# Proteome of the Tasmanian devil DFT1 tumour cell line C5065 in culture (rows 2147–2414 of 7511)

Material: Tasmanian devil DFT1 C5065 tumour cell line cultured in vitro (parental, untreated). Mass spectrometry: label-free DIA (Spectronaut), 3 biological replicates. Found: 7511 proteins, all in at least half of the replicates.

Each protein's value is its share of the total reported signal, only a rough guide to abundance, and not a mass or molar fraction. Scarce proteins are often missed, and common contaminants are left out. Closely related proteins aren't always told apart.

| rank | symbol | description | amount (ppm) | seen in |
| --- | --- | --- | --- | --- |
| 2147 | RETSAT | Amine oxidase domain-containing protein | 51 | 3/3 |
| 2148 | LLPH | Protein LLP homolog | 51 | 3/3 |
| 2149 | METAP1 | Methionine aminopeptidase | 51 | 3/3 |
| 2150 | NHLRC2 | NHL repeat containing 2 | 51 | 3/3 |
| 2151 | TBC1D17 | TBC1 domain family member 17 | 51 | 3/3 |
| 2152 | TRAPPC6B | Trafficking protein particle complex 6B | 51 | 3/3 |
| 2153 | LUC7L | LUC7 like | 51 | 3/3 |
| 2154 | UBR5 | Ubiquitin protein ligase E3 component n-recognin 5 | 50 | 3/3 |
| 2155 | CCDC51 | Coiled-coil domain containing 51 | 50 | 3/3 |
| 2156 | POMGNT2 | Protein O-linked-mannose beta-1,4-N-acetylglucosaminyltransferase 2 | 50 | 3/3 |
| 2157 | MAP7D1 | MAP7 domain containing 1 | 50 | 3/3 |
| 2158 | RAD21 | RAD21 cohesin complex component | 50 | 3/3 |
| 2159 | WDR5 | Uncharacterized protein | 50 | 3/3 |
| 2160 | OS9 | Endoplasmic reticulum lectin | 50 | 3/3 |
| 2161 | KLC2 | Kinesin light chain | 50 | 3/3 |
| 2162 | RAB10 | RAB10, member RAS oncogene family | 50 | 3/3 |
| 2163 | MICAL3 | F-actin monooxygenase | 50 | 3/3 |
| 2164 | GBF1 | Golgi brefeldin A resistant guanine nucleotide exchange factor 1 | 50 | 3/3 |
| 2165 | DNAJC11 | DnaJ heat shock protein family (Hsp40) member C11 | 50 | 3/3 |
| 2166 | TTC1 | Tetratricopeptide repeat domain 1 | 50 | 3/3 |
| 2167 | RPS6KA5 | Ribosomal protein S6 kinase | 50 | 3/3 |
| 2168 | DCUN1D5 | DCN1-like protein | 50 | 3/3 |
| 2169 | FKBP10 | peptidylprolyl isomerase | 50 | 3/3 |
| 2170 | UTP20 | UTP20 small subunit processome component | 50 | 3/3 |
| 2171 | CHMP3 | Charged multivesicular body protein 3 | 50 | 3/3 |
| 2172 | TEAD1 | TEA domain transcription factor 1 | 50 | 3/3 |
| 2173 | SEC24A | SEC24 homolog A, COPII coat complex component | 49 | 3/3 |
| 2174 | PDS5B | PDS5 cohesin associated factor B | 49 | 3/3 |
| 2175 | PBRM1 | Polybromo 1 | 49 | 3/3 |
| 2176 | GOLT1B | Golgi transport 1B | 49 | 3/3 |
| 2177 | SLK | non-specific serine/threonine protein kinase | 49 | 3/3 |
| 2178 | TAB1 | TGF-beta activated kinase 1 (MAP3K7) binding protein 1 | 49 | 3/3 |
| 2179 | GSTZ1 | maleylacetoacetate isomerase | 49 | 3/3 |
| 2180 | LNPK | Endoplasmic reticulum junction formation protein lunapark | 49 | 3/3 |
| 2181 | DDX47 | RNA helicase | 49 | 3/3 |
| 2182 | IKBIP | IKBKB interacting protein | 49 | 3/3 |
| 2183 | SLC1A4 | Amino acid transporter | 49 | 3/3 |
| 2184 | FNTA | Farnesyltransferase, CAAX box, alpha | 49 | 3/3 |
| 2185 | OXA1L | OXA1L mitochondrial inner membrane protein | 49 | 3/3 |
| 2186 | DNAJC2 | DnaJ homolog subfamily C member 2 | 49 | 3/3 |
| 2187 | STRN | Striatin | 49 | 3/3 |
| 2188 | RAP1A | small monomeric GTPase | 49 | 3/3 |
| 2189 | SNX27 | Sorting nexin 27 | 49 | 3/3 |
| 2190 | CEBPZ | CCAAT-binding factor domain-containing protein | 49 | 3/3 |
| 2191 | GGA3 | Golgi associated, gamma adaptin ear containing, ARF binding protein 3 | 49 | 2/3 |
| 2192 | ALDH4A1 | Multifunctional fusion protein | 49 | 3/3 |
| 2193 | TAF9B | TAF9 factor | 49 | 3/3 |
| 2194 | DDRGK1 | DDRGK domain-containing protein 1 | 49 | 3/3 |
| 2195 | CNTN1 | Contactin-1 | 49 | 3/3 |
| 2196 | CNOT3 | CCR4-NOT transcription complex subunit 3 | 49 | 3/3 |
| 2197 | RAB32 | Ras-related protein Rab | 49 | 3/3 |
| 2198 | MAP3K11 | mitogen-activated protein kinase kinase kinase | 49 | 3/3 |
| 2199 | FBXO7 | F-box protein 7 | 49 | 3/3 |
| 2200 | TBCD | Tubulin-specific chaperone D | 48 | 3/3 |
| 2201 | CDC40 | Cell division cycle 40 | 48 | 3/3 |
| 2202 | SUPV3L1 | ATP-dependent RNA helicase SUPV3L1, mitochondrial | 48 | 3/3 |
| 2203 | ZCCHC8 | Zinc finger CCHC domain-containing protein 8 | 48 | 3/3 |
| 2204 | NUDT9 | Nudix hydrolase 9 | 48 | 3/3 |
| 2205 | PSMG2 | Proteasome assembly chaperone 2 | 48 | 3/3 |
| 2206 | CNOT2 | NOT2/NOT3/NOT5 C-terminal domain-containing protein | 48 | 3/3 |
| 2207 | CLIP2 | CAP-Gly domain containing linker protein 2 | 48 | 3/3 |
| 2208 | RP2 | Protein XRP2 | 48 | 3/3 |
| 2209 | RTCA | RNA 3'-terminal-phosphate cyclase (ATP) | 48 | 3/3 |
| 2210 | POLR1E | RNA polymerase I subunit E | 48 | 3/3 |
| 2211 | MICOS10 | MICOS complex subunit MIC10 | 48 | 3/3 |
| 2212 | ITGAV | Integrin subunit alpha V | 48 | 3/3 |
| 2213 | NUB1 | Negative regulator of ubiquitin like proteins 1 | 48 | 3/3 |
| 2214 | GORASP2 | Golgi reassembly stacking protein 2 | 48 | 3/3 |
| 2215 | BIN1 | Bridging integrator 1 | 48 | 3/3 |
| 2216 | PPP4R3A | Serine/threonine-protein phosphatase 4 regulatory subunit 3-like central domain-containing protein | 48 | 3/3 |
| 2217 | CARHSP1 | Calcium regulated heat stable protein 1 | 48 | 3/3 |
| 2218 | ATAD1 | ATPase family AAA domain containing 1 | 48 | 3/3 |
| 2219 | GOLPH3 | Golgi phosphoprotein 3 | 48 | 3/3 |
| 2220 | ZW10 | Zw10 kinetochore protein | 48 | 3/3 |
| 2221 | CLPX | Caseinolytic mitochondrial matrix peptidase chaperone subunit X | 48 | 3/3 |
| 2222 | DLG1 | Discs large MAGUK scaffold protein 1 | 48 | 3/3 |
| 2223 | GNL1 | CP-type G domain-containing protein | 48 | 3/3 |
| 2224 | PEX6 | Peroxisomal biogenesis factor 6 | 48 | 3/3 |
| 2225 | EMC4 | ER membrane protein complex subunit 4 | 48 | 3/3 |
| 2226 | PELO | Protein pelota homolog | 48 | 3/3 |
| 2227 | GMPPB | mannose-1-phosphate guanylyltransferase | 48 | 3/3 |
| 2228 | PCCA | Propionyl-CoA carboxylase alpha chain, mitochondrial | 48 | 3/3 |
| 2229 | SMARCC2 | SWI/SNF related, matrix associated, actin dependent regulator of chromatin subfamily c member 2 | 48 | 3/3 |
| 2230 | CHMP5 | Charged multivesicular body protein 5 | 48 | 3/3 |
| 2231 | SAMHD1 | Deoxynucleoside triphosphate triphosphohydrolase SAMHD1 | 48 | 3/3 |
| 2232 | RBM10 | RNA binding motif protein 10 | 48 | 3/3 |
| 2233 | CDC73 | Cell division cycle 73 | 48 | 3/3 |
| 2234 | MMP2 | Matrix metallopeptidase 2 | 48 | 3/3 |
| 2235 | YAP1 | Yes1 associated transcriptional regulator | 48 | 3/3 |
| 2236 | NOC4L | Nucleolar complex associated 4 homolog | 47 | 3/3 |
| 2237 | SNRPB2 | Small nuclear ribonucleoprotein polypeptide B2 | 47 | 3/3 |
| 2238 | LYRM7 | Complex III assembly factor LYRM7 | 47 | 3/3 |
| 2239 | TMEM11 | Transmembrane protein 11 | 47 | 3/3 |
| 2240 | FDFT1 | Squalene synthase | 47 | 3/3 |
| 2241 | FAM118B | Protein FAM118B | 47 | 3/3 |
| 2242 | EMC7 | ER membrane protein complex subunit 7 | 47 | 3/3 |
| 2243 | RNF13 | RING-type E3 ubiquitin transferase | 47 | 3/3 |
| 2244 | UBXN4 | UBX domain-containing protein | 47 | 3/3 |
| 2245 | CCDC93 | Coiled-coil domain-containing protein 93 | 47 | 3/3 |
| 2246 | MTA1 | Metastasis associated 1 | 47 | 3/3 |
| 2247 | SNTB1 | Syntrophin beta 1 | 47 | 3/3 |
| 2248 | CAPN1 | Calpain 1 | 47 | 3/3 |
| 2249 | COPS6 | COP9 signalosome complex subunit 6 | 47 | 3/3 |
| 2250 | BID | BH3-interacting domain death agonist | 47 | 3/3 |
| 2251 | LOC100914950 | AAA+ ATPase domain-containing protein | 47 | 3/3 |
| 2252 | ACY1 | N-acyl-aliphatic-L-amino acid amidohydrolase | 47 | 3/3 |
| 2253 | NSA2 | Ribosome biogenesis protein NSA2 homolog | 47 | 3/3 |
| 2254 | CYLD | Ubiquitin carboxyl-terminal hydrolase CYLD | 47 | 3/3 |
| 2255 | LGALS8 | Galectin | 47 | 3/3 |
| 2256 | RAB22A | RAB22A, member RAS oncogene family | 47 | 3/3 |
| 2257 | ATL3 | Atlastin GTPase 3 | 47 | 3/3 |
| 2258 | UBAP2 | UBA domain-containing protein | 47 | 3/3 |
| 2259 | CHCHD6 | Coiled-coil-helix-coiled-coil-helix domain containing 6 | 47 | 3/3 |
| 2260 | SERINC1 | Serine incorporator 1 | 47 | 3/3 |
| 2261 | TIMMDC1 | Translocase of inner mitochondrial membrane domain containing 1 | 47 | 3/3 |
| 2262 | UIMC1 | BRCA1-A complex subunit RAP80 | 47 | 3/3 |
| 2263 | NHLRC3 | NHL repeat containing 3 | 47 | 3/3 |
| 2264 | CNOT10 | CCR4-NOT transcription complex subunit 10 | 47 | 3/3 |
| 2265 | ARFGAP3 | Arf-GAP domain-containing protein | 47 | 3/3 |
| 2266 | ARIH1 | RBR-type E3 ubiquitin transferase | 47 | 3/3 |
| 2267 | SCYL1 | SCY1 like pseudokinase 1 | 47 | 3/3 |
| 2268 | IST1 | IST1 homolog | 47 | 3/3 |
| 2269 | TSR1 | TSR1 ribosome maturation factor | 46 | 3/3 |
| 2270 | SRPK2 | SRSF protein kinase 2 | 46 | 3/3 |
| 2271 | PRPF3 | U4/U6 small nuclear ribonucleoprotein Prp3 | 46 | 3/3 |
| 2272 | C12orf29 | RNA ligase 1 | 46 | 3/3 |
| 2273 | ARFIP2 | ADP ribosylation factor interacting protein 2 | 46 | 3/3 |
| 2274 | UBQLN4 | Ubiquilin 4 | 46 | 3/3 |
| 2275 | RIC8B | Synembryn | 46 | 3/3 |
| 2276 | TK1 | Thymidine kinase | 46 | 3/3 |
| 2277 | PPP6R3 | Protein phosphatase 6 regulatory subunit 3 | 46 | 3/3 |
| 2278 | RPA2 | Replication protein A2 | 46 | 3/3 |
| 2279 | CRELD2 | protein disulfide-isomerase | 46 | 3/3 |
| 2280 | WBP2 | WW domain binding protein 2 | 46 | 3/3 |
| 2281 | PTBP2 | Polypyrimidine tract binding protein 2 | 46 | 3/3 |
| 2282 | CLUH | Clustered mitochondria protein homolog | 46 | 3/3 |
| 2283 | WDR82 | Anaphase-promoting complex subunit 4 WD40 domain-containing protein | 46 | 3/3 |
| 2284 | SPRYD7 | SPRY domain-containing protein 7 | 46 | 3/3 |
| 2285 | LARP7 | La-related protein 7 | 46 | 3/3 |
| 2286 | NT5DC1 | 5'-nucleotidase domain containing 1 | 46 | 3/3 |
| 2287 | SYNE3 | Spectrin repeat containing nuclear envelope family member 3 | 46 | 3/3 |
| 2288 | PLGRKT | Plasminogen receptor with a C-terminal lysine | 46 | 3/3 |
| 2289 | EXOSC4 | Exosome component 4 | 46 | 3/3 |
| 2290 | NUCKS1 | Nuclear casein kinase and cyclin dependent kinase substrate 1 | 46 | 3/3 |
| 2291 | DNAAF5 | Dynein axonemal assembly factor 5 | 46 | 3/3 |
| 2292 | NUP88 | Nucleoporin 88 | 46 | 3/3 |
| 2293 | MOGS | Mannosyl-oligosaccharide glucosidase | 46 | 3/3 |
| 2294 | WDR36 | Uncharacterized protein | 46 | 3/3 |
| 2295 | SIL1 | SIL1 nucleotide exchange factor | 46 | 3/3 |
| 2296 | PPP6R2 | Protein phosphatase 6 regulatory subunit 2 | 46 | 3/3 |
| 2297 | C2H20orf27 | Adipose-secreted signaling protein | 45 | 3/3 |
| 2298 | MERTK | receptor protein-tyrosine kinase | 45 | 3/3 |
| 2299 | AGK | Acylglycerol kinase, mitochondrial | 45 | 3/3 |
| 2300 | YIPF3 | Yip1 domain family member 3 | 45 | 3/3 |
| 2301 | AHSA1 | Activator of HSP90 ATPase activity 1 | 45 | 3/3 |
| 2302 | WDR18 | WD repeat-containing protein 18 | 45 | 3/3 |
| 2303 | COPS3 | COP9 signalosome subunit 3 | 45 | 3/3 |
| 2304 | DBT | Dihydrolipoamide acetyltransferase component of pyruvate dehydrogenase complex | 45 | 3/3 |
| 2305 | LOC100928328 | Family with sequence similarity 122B | 45 | 3/3 |
| 2306 | ACBD3 | Acyl-CoA binding domain containing 3 | 45 | 3/3 |
| 2307 | ACSS1 | Acetyl-coenzyme A synthetase | 45 | 3/3 |
| 2308 | SEL1L | SEL1L adaptor subunit of ERAD E3 ubiquitin ligase | 45 | 3/3 |
| 2309 | DOCK1 | Dedicator of cytokinesis 1 | 45 | 3/3 |
| 2310 | GCLC | Glutamate--cysteine ligase | 45 | 3/3 |
| 2311 | BOLA1 | BolA family member 1 | 45 | 3/3 |
| 2312 | USP10 | Ubiquitin carboxyl-terminal hydrolase | 45 | 3/3 |
| 2313 | AFAP1 | Actin filament associated protein 1 | 45 | 3/3 |
| 2314 | PIEZO2 | Piezo-type mechanosensitive ion channel component | 45 | 3/3 |
| 2315 | PPA2 | inorganic diphosphatase | 45 | 3/3 |
| 2316 | LOC100933747 | NADPH--cytochrome P450 reductase | 45 | 3/3 |
| 2317 | EXOSC8 | Exosome component 8 | 45 | 3/3 |
| 2318 | TFIP11 | Tuftelin-interacting protein 11 | 45 | 3/3 |
| 2319 | MAP4K4 | Mitogen-activated protein kinase kinase kinase kinase 4 | 45 | 3/3 |
| 2320 | LAMA4 | Laminin subunit alpha 4 | 45 | 3/3 |
| 2321 | ARMC1 | Armadillo repeat-containing protein 1 | 45 | 3/3 |
| 2322 | GNAS | GNAS complex locus | 45 | 3/3 |
| 2323 | CELF1 | CUGBP Elav-like family member 1 | 45 | 3/3 |
| 2324 | DDX10 | ATP-dependent RNA helicase | 45 | 3/3 |
| 2325 | SEC24B | SEC24 homolog B, COPII coat complex component | 45 | 3/3 |
| 2326 | TANC1 | Tetratricopeptide repeat, ankyrin repeat and coiled-coil containing 1 | 45 | 3/3 |
| 2327 | MARK3 | non-specific serine/threonine protein kinase | 45 | 3/3 |
| 2328 | CACNA2D1 | Calcium voltage-gated channel auxiliary subunit alpha2delta 1 | 45 | 3/3 |
| 2329 | STXBP3 | Syntaxin binding protein 3 | 45 | 3/3 |
| 2330 | CSAD | Cysteine sulfinic acid decarboxylase | 45 | 3/3 |
| 2331 | CARM1 | Histone-arginine methyltransferase CARM1 | 45 | 3/3 |
| 2332 | BCL2L13 | BCL2 like 13 | 45 | 3/3 |
| 2333 | TPP2 | Tripeptidyl-peptidase 2 | 45 | 3/3 |
| 2334 | PPIL1 | Peptidyl-prolyl cis-trans isomerase | 45 | 3/3 |
| 2335 | UBE4A | Ubiquitin conjugation factor E4 | 45 | 3/3 |
| 2336 | SARS2 | serine--tRNA ligase | 45 | 3/3 |
| 2337 | MAD2L1 | Mitotic arrest deficient 2 like 1 | 45 | 3/3 |
| 2338 | BRD4 | Bromodomain containing 4 | 45 | 3/3 |
| 2339 | SUPT6H | Transcription elongation factor spt6 | 45 | 3/3 |
| 2340 | PPP4R2 | Protein phosphatase 4 regulatory subunit 2 | 45 | 3/3 |
| 2341 | C11orf54 | Chromosome 11 open reading frame 54 | 45 | 3/3 |
| 2342 | KIFC1 | Kinesin-like protein | 45 | 3/3 |
| 2343 | UBL3 | Ubiquitin-like protein | 45 | 3/3 |
| 2344 | PPIG | Peptidylprolyl isomerase G | 45 | 3/3 |
| 2345 | BCL7C | BAF chromatin remodeling complex subunit BCL7C | 45 | 3/3 |
| 2346 | UBE2D4 | Ubiquitin conjugating enzyme E2 D4 (putative) | 44 | 3/3 |
| 2347 | MAIP1 | Matrix AAA peptidase interacting protein 1 | 44 | 3/3 |
| 2348 | P2RY11 | Uncharacterized protein | 44 | 3/3 |
| 2349 | GPHN | Gephyrin | 44 | 3/3 |
| 2350 | P2RX7 | P2X purinoceptor | 44 | 3/3 |
| 2351 | EDEM3 | alpha-1,2-Mannosidase | 44 | 3/3 |
| 2352 | DHFR | Dihydrofolate reductase | 44 | 3/3 |
| 2353 | RRS1 | Ribosome biogenesis regulatory protein | 44 | 3/3 |
| 2354 | SEC24D | SEC24 homolog D, COPII coat complex component | 44 | 3/3 |
| 2355 | NUFIP1 | C2H2-type domain-containing protein | 44 | 3/3 |
| 2356 | PRCP | Prolylcarboxypeptidase | 44 | 3/3 |
| 2357 | SRSF4 | Serine and arginine rich splicing factor 4 | 44 | 3/3 |
| 2358 | SMARCD1 | SWI/SNF related, matrix associated, actin dependent regulator of chromatin, subfamily d, member 1 | 44 | 3/3 |
| 2359 | KPNA4 | Importin subunit alpha | 44 | 3/3 |
| 2360 | MAPK10 | Stress-activated protein kinase JNK | 44 | 3/3 |
| 2361 | PRKAG2 | Protein kinase AMP-activated non-catalytic subunit gamma 2 | 44 | 3/3 |
| 2362 | TDRKH | Tudor and KH domain containing | 44 | 3/3 |
| 2363 | A0A7N4PPC7 | Clathrin adaptor alpha-adaptin appendage C-terminal subdomain domain-containing protein | 44 | 3/3 |
| 2364 | ERC1 | ELKS/RAB6-interacting/CAST family member 1 | 44 | 3/3 |
| 2365 | KLC1 | Kinesin light chain | 44 | 3/3 |
| 2366 | CSK | Tyrosine-protein kinase | 44 | 3/3 |
| 2367 | DARS2 | Aspartyl-tRNA synthetase 2, mitochondrial | 44 | 3/3 |
| 2368 | USP4 | Ubiquitin carboxyl-terminal hydrolase | 44 | 3/3 |
| 2369 | PPP4R3B | Serine/threonine-protein phosphatase 4 regulatory subunit 3-like central domain-containing protein | 44 | 3/3 |
| 2370 | MBLAC2 | Metallo-beta-lactamase domain-containing protein | 44 | 3/3 |
| 2371 | PRPF31 | U4/U6 small nuclear ribonucleoprotein Prp31 | 44 | 3/3 |
| 2372 | UCHL3 | Ubiquitin carboxyl-terminal hydrolase | 44 | 3/3 |
| 2373 | UTP15 | U3 small nucleolar RNA-associated protein 15 homolog | 44 | 3/3 |
| 2374 | IMP3 | IMP U3 small nucleolar ribonucleoprotein 3 | 44 | 3/3 |
| 2375 | WDR7 | WD repeat domain 7 | 44 | 3/3 |
| 2376 | LOC100916642 | von Willebrand factor A domain containing 5A | 44 | 3/3 |
| 2377 | SUPT4H1 | Transcription elongation factor SPT4 | 44 | 3/3 |
| 2378 | AQR | RNA helicase aquarius | 44 | 3/3 |
| 2379 | C19orf54 | Actin maturation protease | 43 | 3/3 |
| 2380 | ARHGEF2 | Rho guanine nucleotide exchange factor 2 | 43 | 3/3 |
| 2381 | MSI2 | Musashi RNA binding protein 2 | 43 | 3/3 |
| 2382 | ENSA | Endosulfine alpha | 43 | 3/3 |
| 2383 | CDK7 | Cyclin-dependent kinase 7 | 43 | 3/3 |
| 2384 | SDC2 | Syndecan | 43 | 3/3 |
| 2385 | RFC4 | AAA+ ATPase domain-containing protein | 43 | 3/3 |
| 2386 | NIF3L1 | NIF3-like protein 1 | 43 | 3/3 |
| 2387 | CBARP | CACN subunit beta associated regulatory protein | 43 | 3/3 |
| 2388 | SHROOM4 | Shroom family member 4 | 43 | 3/3 |
| 2389 | MCAM | Melanoma cell adhesion molecule | 43 | 3/3 |
| 2390 | GGA1 | Golgi associated, gamma adaptin ear containing, ARF binding protein 1 | 43 | 3/3 |
| 2391 | PIGU | Phosphatidylinositol glycan anchor biosynthesis class U | 43 | 3/3 |
| 2392 | SMC6 | RecF/RecN/SMC N-terminal domain-containing protein | 43 | 3/3 |
| 2393 | TMEM35A | Transmembrane protein 35A | 43 | 3/3 |
| 2394 | ORMDL1 | ORM1-like protein | 43 | 3/3 |
| 2395 | CPPED1 | Serine/threonine-protein phosphatase CPPED1 | 43 | 3/3 |
| 2396 | ARHGAP18 | Rho GTPase activating protein 18 | 43 | 3/3 |
| 2397 | DESI1 | Desumoylating isopeptidase 1 | 43 | 3/3 |
| 2398 | SIGMAR1 | Sigma non-opioid intracellular receptor 1 | 43 | 3/3 |
| 2399 | TIMM22 | Mitochondrial import inner membrane translocase subunit TIM22 | 43 | 3/3 |
| 2400 | TIMM17B | Mitochondrial import inner membrane translocase subunit TIM17 | 43 | 3/3 |
| 2401 | MRE11 | Double-strand break repair protein | 43 | 3/3 |
| 2402 | GM2A | MD-2-related lipid-recognition domain-containing protein | 43 | 3/3 |
| 2403 | SORD | Sorbitol dehydrogenase | 43 | 3/3 |
| 2404 | CHUK | Inhibitor of nuclear factor kappa-B kinase subunit alpha | 43 | 3/3 |
| 2405 | NFYC | Nuclear transcription factor Y subunit gamma | 43 | 3/3 |
| 2406 | EHHADH | Enoyl-CoA hydratase and 3-hydroxyacyl CoA dehydrogenase | 43 | 3/3 |
| 2407 | CDS2 | Phosphatidate cytidylyltransferase | 43 | 3/3 |
| 2408 | EXOC4 | Exocyst complex component Sec8 | 43 | 3/3 |
| 2409 | PUS1 | Pseudouridine synthase 1 | 43 | 3/3 |
| 2410 | CTSZ | cathepsin X | 43 | 3/3 |
| 2411 | AIP | peptidylprolyl isomerase | 42 | 3/3 |
| 2412 | TRAPPC1 | Trafficking protein particle complex subunit | 42 | 3/3 |
| 2413 | FARP2 | FERM, ARH/RhoGEF and pleckstrin domain protein 2 | 42 | 3/3 |
| 2414 | BOLL | Boule homolog, RNA binding protein | 42 | 3/3 |